CNN2 – Calponin-2, Homo sapiens (entries 1 to 293 of 1175)

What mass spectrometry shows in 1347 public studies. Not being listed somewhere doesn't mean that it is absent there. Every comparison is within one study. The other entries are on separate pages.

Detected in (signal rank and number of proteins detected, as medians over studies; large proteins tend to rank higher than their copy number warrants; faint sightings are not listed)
* HFFF2 cells | rank 85 of 6700 (1 study)
* iPSC-derived endothelial cells | rank 120 of 6700 (1 study)
* mesangial cells | rank 120 of 6800 (1 study)
* blood platelets | rank 80 of 2600 (4 studies, 61 to 180)
* fibroblasts (Homo sapiens with Murine respirovirus) | rank 140 of 7300 (1 study)
* cancer-associated fibroblasts | rank 140 of 6700 (2 studies, 110 to 170)
* astrocytes (Homo sapiens with Severe acute respiratory syndrome coronavirus 2) | rank 130 of 5600 (1 study)
* CD4+CCR6+ T cells | rank 140 of 5000 (1 study)
* BJ fibroblasts | rank 98 of 2500 (1 study)
* podocytes | rank 100 of 2700 (2 studies, 94 to 110)
* kidney tubular epithelial cells | rank 200 of 9200 (1 study)
* low-grade serous ovarian carcinoma cell lines | rank 160 of 5500 (1 study)
* astrocytes (Homo sapiens with Human immunodeficiency virus 1 with Severe acute respiratory syndrome coronavirus 2) | rank 160 of 5600 (1 study)
* HFFF-TERT fibroblasts (Homo sapiens with Vaccinia virus) | rank 190 of 6900 (2 studies, 110 to 280)
* HFFF-TERT fibroblasts | rank 190 of 6900 (2 studies, 110 to 280)
* WI-38 cells | rank 120 of 2500 (1 study)
* gingival fibroblasts (Homo sapiens with Human alphaherpesvirus 1) | rank 170 of 5200 (1 study)
* NCI-H23 cells | rank 180 of 5400 (2 studies, 110 to 250)
* synovial fibroblasts | rank 160 of 4100 (2 studies, 120 to 190)
* bone marrow mesenchymal stromal cells | rank 180 of 4800 (2 studies, 110 to 260)
* SNU-423 cells | rank 220 of 6600 (1 study)
* hTERT-BJ-5ta fibroblasts | rank 130 of 2300 (1 study)
* mesenchymal stem cells | rank 190 of 4800 (4 studies, 96 to 640)
* H9 embryonic stem cells | rank 190 of 4600 (1 study)
* conventional CD4+ T cells | rank 150 of 3000 (1 study)
* mature monocyte-derived dendritic cells (Homo sapiens with human herpesvirus 2) | rank 170 of 3800 (1 study)
* cholangiocytes | rank 250 of 7500 (1 study)
* CD3+ T cells | rank 160 of 3100 (1 study)
* bone marrow mesenchymal progenitor cells | rank 180 of 3500 (1 study)
* DAOY cells | rank 230 of 5900 (2 studies, 200 to 260)
* ChiPS4 cells | rank 190 of 3900 (1 study)
* olfactory neuroepithelial cells | rank 160 of 2900 (1 study)
* neutrophils | rank 160 of 2900 (5 studies, 160 to 720)
* platelets | rank 180 of 3100 (7 studies, 100 to 490)
* pancreatic tumor | rank 230 of 5100 (4 studies, 140 to 300)
* memory T cells | rank 240 of 5500 (1 study)
* cardiac fibroblasts | rank 180 of 3200 (2 studies, 140 to 220)
* dermal fibroblasts | rank 240 of 5300 (10 studies, middle half 160 to 450)
* menstrual blood-derived mesenchymal stem cells | rank 120 of 1300 (1 study)
* mature monocyte-derived dendritic cells (Homo sapiens with human herpesvirus 1) | rank 200 of 3800 (1 study)
* HUVEC-CS cells | rank 260 of 5900 (1 study)
* HFF-1 cells | rank 230 of 4700 (4 studies, 210 to 480)
* myoblasts (Homo sapiens with Zika virus) | rank 190 of 3300 (1 study)
* 1BR3-hTERT cells | rank 290 of 7400 (1 study)
* regulatory T cells | rank 190 of 3100 (1 study)
* iPSC-derived astrocytes (Homo sapiens with JC polyomavirus) | rank 290 of 7600 (1 study)
* urothelial cells | rank 290 of 7500 (1 study)
* bone marrow stromal cells | rank 180 of 2800 (2 studies, 93 to 270)
* urothelial cells (Homo sapiens with BK polyomavirus) | rank 300 of 7500 (1 study)
* SQ20B cells | rank 200 of 3200 (1 study)
* naive T cells | rank 260 of 5400 (1 study)
* BJ-5ta cells | rank 290 of 6400 (1 study)
* luminal progenitor cells | rank 280 of 5800 (1 study)
* HFFF-TERT fibroblasts (Homo sapiens with human cytomegalovirus) | rank 280 of 5800 (1 study)
* AGS cells | rank 270 of 5300 (3 studies, 240 to 480)
* NT2 cells | rank 290 of 6100 (2 studies, 260 to 330)
* monocyte-derived mature dendritic cells (Homo sapiens with Human alphaherpesvirus 1) | rank 240 of 3900 (1 study)
* TIG-3 cells | rank 310 of 6700 (1 study)
* pleura | rank 280 of 5500 (1 study)
* SaOS-2 cells | rank 320 of 7000 (1 study)
* intrahepatic cholangiocarcinoma cell lines | rank 200 of 2700 (1 study)
* HFF-1 cells (Homo sapiens with Monkeypox virus) | rank 210 of 3000 (1 study)
* LOUCY cells | rank 240 of 3600 (1 study)
* RCC4 cells | rank 310 of 6300 (1 study)
* tumor | rank 310 of 6200 (1 study)
* osteoblasts | rank 330 of 7100 (1 study)
* monocyte-derived mature dendritic cells | rank 250 of 3900 (1 study)
* mature monocyte-derived dendritic cells | rank 250 of 3800 (1 study)
* ARPE-19 cells | rank 320 of 6600 (2 studies, 87 to 560)
* hTERT RPE-1 cells | rank 340 of 7100 (3 studies, 240 to 500)
* pancreatic tumor stroma | rank 180 of 1900 (1 study)
* skin fibroblasts | rank 260 of 3900 (10 studies, middle half 200 to 340)
* lentoid bodies | rank 380 of 8700 (1 study)
* OVCAR-3 cells | rank 360 of 7300 (3 studies, 320 to 1300)
* induced pluripotent stem cells | rank 350 of 7000 (20 studies, middle half 300 to 730)
* hepatic stellate cells | rank 330 of 6400 (1 study)
* cytotrophoblast progenitor cells | rank 220 of 2900 (1 study)
* monocyte-derived mature dendritic cells (Homo sapiens with Human alphaherpesvirus 2) | rank 260 of 3900 (1 study)
* NCI-H1650 cells | rank 240 of 3300 (1 study)
* RPTEC/TERT1 cells | rank 240 of 3300 (2 studies, 170 to 320)
* SNU-C5 cells | rank 380 of 8000 (1 study)
* RPE1 cells | rank 230 of 3000 (6 studies, 160 to 750)
* SNU-C5 cells (Homo sapiens with Escherichia coli) | rank 410 of 9100 (1 study)
* NCH82 cells | rank 220 of 2600 (1 study)
* MFM223 and MDA-MB-231 cells | rank 360 of 6900 (1 study)
* OV81.2 cells | rank 370 of 7200 (1 study)
* pluripotent stem cells | rank 330 of 5600 (1 study)
* HFE145 cells | rank 220 of 2400 (1 study)
* CD8+ T cell clones | rank 240 of 2800 (1 study)
* cultured breast cell line | rank 370 of 6900 (1 study)
* blood neutrophils | rank 260 of 3500 (10 studies, middle half 220 to 350)
* Huh-7 Lunet cells | rank 240 of 2700 (1 study)
* HUVEC | rank 350 of 6000 (7 studies, 210 to 820)
* low-density neutrophils | rank 260 of 3200 (1 study)
* SNU-387 cells | rank 360 of 6300 (2 studies, 230 to 490)
* infrarenal aorta | rank 230 of 2300 (1 study)
* SCC13 cells | rank 310 of 4400 (1 study)
* coronary artery endothelial cells | rank 300 of 3900 (4 studies, 210 to 530)
* bronchial epithelial cells (Homo sapiens with Severe acute respiratory syndrome coronavirus 2) | rank 350 of 5400 (1 study)
* AC16 cells (Homo sapiens with Severe acute respiratory syndrome coronavirus 2) | rank 320 of 4400 (1 study)
* JSQ-3 cells | rank 270 of 3300 (1 study)
* SiHa cells (Homo sapiens with Human papillomavirus type 16) | rank 300 of 3900 (1 study)
* coronary artery smooth muscle cells | rank 290 of 3600 (2 studies, 240 to 350)
* blood outgrowth endothelial cells | rank 440 of 8300 (1 study)
* meibomian gland carcinoma cells | rank 300 of 3800 (1 study)
* fibroblasts | rank 370 of 5700 (6 studies, 140 to 1600)
* head and neck squamous cell carcinoma tumor | rank 470 of 9200 (1 study)
* umbilical cord blood | rank 230 of 2200 (1 study)
* myoblasts | rank 260 of 2700 (2 studies, 190 to 320)
* SCC61 cells | rank 290 of 3300 (1 study)
* Hep3B2.1-7 cells | rank 410 of 6600 (1 study)
* neural stem cells | rank 460 of 8400 (2 studies, 410 to 520)
* HLE-B3 cells | rank 350 of 4600 (1 study)
* CD4+ T cells | rank 270 of 2700 (5 studies, 120 to 3000)
* iPSC-derived myoblasts | rank 390 of 5700 (1 study)
* HGEK-16 gingival keratinocytes (Homo sapiens with Aggregatibacter aphrophilus with Aggregatibacter actinomycetemcomitans) | rank 300 of 3300 (1 study)
* endothelial colony forming cells | rank 470 of 8300 (1 study)
* carotid artery | rank 240 of 2200 (1 study)
* thoracic aorta | rank 430 of 6800 (1 study)
* embryoid bodies | rank 450 of 7200 (1 study)
* bronchial epithelial cells (Homo sapiens with Severe acute respiratory syndrome-related coronavirus) | rank 400 of 5400 (1 study)
* valve interstitial cells | rank 470 of 7600 (1 study)
* C-33 A cells | rank 200 of 1400 (1 study)
* dental pulp stem cells | rank 360 of 4400 (1 study)
* MV4-11 cells | rank 430 of 6300 (6 studies, 200 to 1000)
* skeletal muscle myotubes | rank 320 of 3400 (2 studies, 290 to 340)
* PNT1A cells | rank 400 of 5300 (1 study)
* HGEK-16 gingival keratinocytes (Homo sapiens with Aggregatibacter actinomycetemcomitans) | rank 320 of 3300 (1 study)
* skin organoid epidermis | rank 460 of 7100 (1 study)
* CD8+ T cells | rank 270 of 2400 (4 studies, 210 to 1500)
* Hs68 cells | rank 190 of 1200 (1 study)
* white blood cells | rank 260 of 2100 (2 studies, 180 to 330)
* HBEC3-KT cells | rank 380 of 4600 (1 study)
* SW480 cells | rank 450 of 6500 (9 studies, middle half 390 to 500)
* Panc 10.05 cells | rank 410 of 5500 (1 study)
* BeWo b30 cells | rank 360 of 4000 (1 study)
* HSB-2 cells | rank 330 of 3300 (1 study)
* EBC-1 cells | rank 410 of 5000 (2 studies, 330 to 480)
* adipose-derived stem cells | rank 320 of 3100 (1 study)
* MRC-5 cells | rank 280 of 2400 (2 studies, 170 to 400)
* HFFF-TERT fibroblasts (Homo sapiens with Human betaherpesvirus 5) | rank 480 of 7000 (2 studies, 480 to 490)
* activated CD4+ T cells | rank 340 of 3400 (1 study)
* neuroblastoma cells | rank 170 of 800 (1 study)
* C-28/I2 cells | rank 360 of 3800 (1 study)
* lymphoma cell lines | rank 560 of 9100 (1 study)
* cancer cell lines | rank 500 of 6900 (2 studies, 380 to 620)
* KGN cells | rank 380 of 4100 (3 studies, 230 to 630)
* naive B cells | rank 340 of 3300 (2 studies, 270 to 420)
* H226 cells | rank 340 of 3100 (1 study)
* HGEK-16 gingival keratinocytes (Homo sapiens with Aggregatibacter aphrophilus) | rank 350 of 3300 (1 study)
* bronchial epithelial cells | rank 370 of 3700 (3 studies, 360 to 1100)
* iPSC-derived cardiomyocyte differentiation culture | rank 410 of 4400 (1 study)
* HMy2.C1R cells | rank 540 of 7700 (1 study)
* PANC-1 and stellate cell co-culture | rank 290 of 2200 (1 study)
* IMR-90 cells | rank 530 of 7500 (1 study)
* LPS141 cells | rank 500 of 6600 (1 study)
* LM2 cells | rank 540 of 7400 (1 study)
* HGEK-16 gingival keratinocytes | rank 350 of 3100 (1 study)
* keratinocytes | rank 410 of 4100 (6 studies, 180 to 670)
* femoral artery | rank 390 of 3600 (1 study)
* astrocytes | rank 410 of 4000 (3 studies, 78 to 410)
* trophectoderm-like cells | rank 600 of 8600 (1 study)
* KURAMOCHI cells | rank 470 of 5100 (1 study)
* H1975 cells | rank 360 of 3000 (1 study)
* bone marrow mesenchymal stem cells | rank 420 of 4000 (3 studies, 160 to 470)
* NCI-H2030 cells | rank 500 of 5600 (2 studies, 440 to 560)
* glioma stem cells | rank 560 of 7000 (3 studies, 360 to 4500)
* CD4+ CAR-T cells | rank 480 of 5100 (1 study)
* neural progenitor cells | rank 540 of 6500 (4 studies, 370 to 760)
* induced regulatory T cells | rank 400 of 3500 (1 study)
* colon cancer cells | rank 530 of 6100 (1 study)
* MKN45 cells | rank 340 of 2400 (1 study)
* A-498 cells | rank 500 of 5300 (2 studies, 490 to 510)
* telencephalic organoids | rank 530 of 5900 (1 study)
* MOLM-13 cells | rank 530 of 5800 (3 studies, 350 to 1200)
* lung endothelial cells | rank 640 of 8500 (1 study)
* embryonic stem cells | rank 590 of 7100 (6 studies, 470 to 670)
* HT-29 cells | rank 590 of 7100 (6 studies, 420 to 1200)
* cardiac endothelial cells | rank 640 of 8400 (1 study)
* iPSC-derived midbrain progenitor cells | rank 570 of 6700 (1 study)
* hESC-derived organoids | rank 600 of 7200 (1 study)
* LS180 cells | rank 740 of 11000 (1 study)
* HCC1937 cells | rank 450 of 4100 (1 study)
* BPH1 cells | rank 280 of 1600 (1 study)
* liver endothelial cells | rank 660 of 8400 (1 study)
* leukocytes | rank 220 of 880 (1 study)
* HPDE cells | rank 370 of 2500 (1 study)
* Caco-2 cells (Homo sapiens with Severe acute respiratory syndrome coronavirus 2) | rank 520 of 5100 (4 studies, 400 to 860)
* uterine fluid | rank 360 of 2400 (1 study)
* H292 cells | rank 300 of 1700 (1 study)
* dermal microvascular endothelial cells | rank 600 of 6700 (2 studies, 220 to 980)
* OECM-1 cells | rank 600 of 6700 (1 study)
* B cells | rank 400 of 2900 (3 studies, 220 to 750)
* myotubes | rank 370 of 2500 (3 studies, 280 to 400)
* LX-2 cells | rank 640 of 7300 (2 studies, 360 to 920)
* iPSC-derived cardiomyocytes | rank 580 of 6000 (7 studies, 440 to 1200)
* HMC3 cells | rank 680 of 8100 (2 studies, 670 to 680)
* KMS-34 cells | rank 510 of 4700 (1 study)
* endothelial cells | rank 500 of 4300 (1 study)
* WPMY-1 cells | rank 420 of 3100 (1 study)
* chronic lymphocytic leukemia cells | rank 470 of 3800 (3 studies, 420 to 620)
* gingival crevicular fluid (Homo sapiens with microbial community) | rank 380 of 2500 (1 study)
* thymus | rank 420 of 3100 (1 study)
* foreskin fibroblasts | rank 420 of 3000 (3 studies, 170 to 590)
* spleen | rank 440 of 3200 (1 study)
* tonsil | rank 460 of 3600 (2 studies, 230 to 690)
* colorectal cancer organoids | rank 610 of 6200 (3 studies, 570 to 1000)
* lung | rank 440 of 3200 (10 studies, middle half 390 to 620)
* pancreatic stroma | rank 350 of 2000 (1 study)
* organotypic epidermis | rank 640 of 6700 (1 study)
* CD34+ hematopoietic stem/progenitor cells | rank 650 of 7000 (1 study)
* BEAS-2B cells | rank 560 of 5100 (2 studies, 540 to 580)
* mobilized peripheral blood CD34+ cells | rank 710 of 8300 (1 study)
* HPNE cells | rank 550 of 4900 (1 study)
* oral squamous cell carcinoma tissue | rank 320 of 1700 (1 study)
* HPAC cells | rank 390 of 2400 (3 studies, 310 to 480)
* CD8+ CAR-T cells | rank 630 of 6400 (1 study)
* amniotic fluid cells | rank 410 of 2700 (1 study)
* articular cartilage | rank 490 of 3800 (2 studies, 290 to 690)
* peripheral blood mononuclear cells | rank 610 of 5900 (5 studies, 230 to 2000)
* fibroblasts (Homo sapiens with human cytomegalovirus) | rank 650 of 6600 (1 study)
* carotid atherosclerotic plaque | rank 440 of 3000 (2 studies, 370 to 510)
* endometrial stromal cells | rank 290 of 1300 (1 study)
* U1 cells (Homo sapiens with Human immunodeficiency virus 1) | rank 640 of 6400 (1 study)
* renal proximal tubular epithelial cells | rank 700 of 7500 (1 study)
* saliva (microbial community with Homo sapiens) | rank 300 of 1400 (1 study)
* A2780 cells | rank 640 of 6100 (4 studies, 140 to 1100)
* vertebra | rank 620 of 5700 (1 study)
* Calu-3 cells (Homo sapiens with Severe acute respiratory syndrome coronavirus 2) | rank 720 of 7400 (4 studies, 690 to 1100)
* ACHN cells | rank 490 of 3400 (1 study)
* N/TERT keratinocytes | rank 580 of 4700 (1 study)
* MM.1S cells | rank 630 of 5600 (8 studies, middle half 470 to 770)
* stratum corneum | rank 500 of 3500 (1 study)
* OPM-2 cells | rank 770 of 8100 (1 study)
* double-positive cells | rank 650 of 5800 (1 study)
* OCI-Ly1 cells | rank 760 of 7900 (1 study)
* CCRF-CEM cells | rank 520 of 3600 (1 study)
* DU145 cells | rank 680 of 6200 (2 studies, 630 to 720)
* LS1034 cells | rank 770 of 7900 (1 study)
* HCA2 fibroblasts | rank 390 of 2000 (1 study)
* OSU-CLL cells | rank 250 of 840 (1 study)
* pericytes (Homo sapiens with Severe acute respiratory syndrome coronavirus 2) | rank 700 of 6500 (1 study)
* HT-1080 cells | rank 620 of 5000 (5 studies, 530 to 1500)
* ovarian tumor | rank 750 of 7300 (3 studies, 580 to 1200)
* umbilical vein endothelial cells | rank 560 of 4100 (6 studies, 440 to 980)
* renal proximal tubular epithelial cells (Homo sapiens with BK polyomavirus) | rank 760 of 7500 (1 study)
* kidney endothelial cells | rank 810 of 8500 (1 study)
* CHLA-266 cells | rank 460 of 2700 (1 study)
* OCI cells | rank 480 of 2900 (1 study)
* internal thoracic artery endothelial cells | rank 490 of 3000 (1 study)
* bile duct | rank 610 of 4600 (1 study)
* SCaBER cells | rank 660 of 5400 (1 study)
* colorectal tumor | rank 570 of 4000 (5 studies, 480 to 1100)
* HCT-15 cells | rank 690 of 5900 (2 studies, 220 to 1200)
* pancreatic stellate cells | rank 460 of 2600 (2 studies, 150 to 780)
* pancreatic tumor epithelium | rank 510 of 3200 (1 study)
* iPSC-derived astrocytes | rank 750 of 6800 (4 studies, 330 to 1000)
* SW1990 cells | rank 760 of 7000 (1 study)
* HPAF-II cells | rank 470 of 2700 (3 studies, 380 to 1200)
* THP-1 cells (Homo sapiens with Mycobacterium marinum) | rank 500 of 3100 (1 study)
* Caco-2 cells | rank 620 of 4500 (7 studies, 430 to 3500)
* SK-N-SH cells (Homo sapiens with Severe acute respiratory syndrome coronavirus 2) | rank 620 of 4600 (1 study)
* dental pulp | rank 270 of 870 (1 study)
* testicular peritubular cells | rank 470 of 2600 (2 studies, 440 to 490)
* T cells | rank 560 of 3700 (7 studies, 190 to 1000)
* T24 cells | rank 610 of 4400 (4 studies, 180 to 1200)
* MDA-MB-415 cells | rank 590 of 4000 (1 study)
* brain endothelial cells | rank 850 of 8500 (1 study)
* MD55A3 cells | rank 810 of 7700 (1 study)
* pericytes (Homo sapiens with Human immunodeficiency virus 1 with Severe acute respiratory syndrome coronavirus 2) | rank 750 of 6500 (1 study)
* THP-1 cells | rank 640 of 4600 (18 studies, middle half 450 to 870)
* WM239A cells | rank 790 of 7200 (1 study)
* DLD-1 cells | rank 580 of 3800 (9 studies, middle half 440 to 700)
* SD-1 cells | rank 710 of 5700 (1 study)
* dermal lymphatic endothelial cells | rank 640 of 4600 (1 study)
* BT40 cells | rank 640 of 4600 (1 study)
* epithelium overlying fibroblastic foci | rank 470 of 2500 (1 study)
* HK-2 cells (Homo sapiens with Severe acute respiratory syndrome coronavirus 2) | rank 620 of 4300 (1 study)
* lung microvascular endothelial cells | rank 640 of 4600 (1 study)
* Hs 766T cells | rank 470 of 2400 (2 studies, 460 to 470)
* SK-MEL-147 cells | rank 850 of 8000 (1 study)
* Jurkat cells | rank 710 of 5600 (19 studies, middle half 460 to 890)
* Huh7 cells (Homo sapiens with Poliovirus) | rank 400 of 1800 (1 study)
* pancreatic duct-like organoids | rank 690 of 5200 (2 studies, 430 to 940)
* peripheral blood leukemia cells | rank 730 of 5600 (3 studies, 630 to 890)
* RPMI-8226 cells | rank 680 of 4900 (3 studies, 660 to 1100)
* nasal epithelium ALI culture (Homo sapiens with Severe acute respiratory syndrome coronavirus 2) | rank 640 of 4300 (1 study)
* NT2-D1 cells | rank 680 of 4800 (1 study)
* A431/CCKBR cells | rank 580 of 3500 (1 study)
* SKM-1 cells | rank 760 of 6000 (1 study)
* AMO-1 cells | rank 620 of 3900 (2 studies, 590 to 650)
* SeAx cells | rank 580 of 3500 (1 study)
* HAP1 cells | rank 840 of 7000 (12 studies, middle half 720 to 1200)